Homo sapiens LYPD1 Ly6/PLAUR domain-containing protein 1

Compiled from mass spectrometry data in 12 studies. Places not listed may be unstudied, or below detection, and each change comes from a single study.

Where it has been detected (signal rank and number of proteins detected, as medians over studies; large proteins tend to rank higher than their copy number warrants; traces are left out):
• iPSC-derived dopaminergic neurons	#2100 of 8800 (1 study)
• urine	#1100 of 2100 (2 studies, 1100 to 1200)
• iPSC-derived midbrain dopaminergic neurons	#2500 of 6800 (2 studies, 1500 to 3500)
• iPSC-derived astrocytes	#3000 of 5200 (1 study)
• iPSC-derived neurons	#3900 of 6600 (1 study)
• iPSC-derived midbrain progenitor cells	#4300 of 6700 (1 study)

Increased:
• day 3 vs day 0 of neuronal induction, 2D culture, in human ReNcell neural stem cells differentiated into neurons: 1.7× (n=2)
• day 8 vs day 0 of neuronal induction, 2D culture, in human ReNcell neural stem cells differentiated into neurons: 2.8× (n=2)
• day 18 vs day 0 of neuronal induction, 2D culture, in human ReNcell neural stem cells differentiated into neurons: 2.4× (n=2)
• day 3 vs day 0 of neuronal induction, 3D culture, in human ReNcell neural stem cells differentiated into neurons: 2.5× (n=2); this study has 2 more such comparisons

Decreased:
• doxycycline-induced EWSR1-ERG knockdown vs untreated, in human EW-3 Ewing sarcoma cells with doxycycline-inducible EWSR1-ERG shRNA: 2.3× (n=3)
• serum starvation (0.01% FBS, 1 day) vs complete medium, in proliferative early-passage human IMR90 lung fibroblasts: quantified only in untreated (n=3)
• IFN-γ (48 h) vs no IFN-γ, both with PTP4A1 siRNA, in human NCI-H1944 lung adenocarcinoma cells: 1.5× (n=3)